# DNAJC10 DnaJ homolog subfamily C member 10, Bos taurus

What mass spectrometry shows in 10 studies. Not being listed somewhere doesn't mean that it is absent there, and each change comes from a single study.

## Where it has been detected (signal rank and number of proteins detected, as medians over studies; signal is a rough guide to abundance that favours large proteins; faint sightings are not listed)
embryo	rank 750 of 1700 (1 study)
granulosa cells	rank 1200 of 4100 (1 study)
cumulus cells	rank 950 of 2100 (1 study)
4-6 cell embryo	rank 890 of 1600 (1 study)
anterior pituitary	rank 1500 of 3800 (1 study)
arcuate nucleus	rank 1600 of 4300 (1 study)
testis	rank 1700 of 4400 (1 study)
submandibular gland	rank 1700 of 3100 (1 study)
MDBK cells	rank 1700 of 3100 (1 study)
MDBK cells (Bos taurus with Caprine alphaherpesvirus 1)	rank 1700 of 3100 (1 study)
kidney	rank 3100 of 5200 (1 study)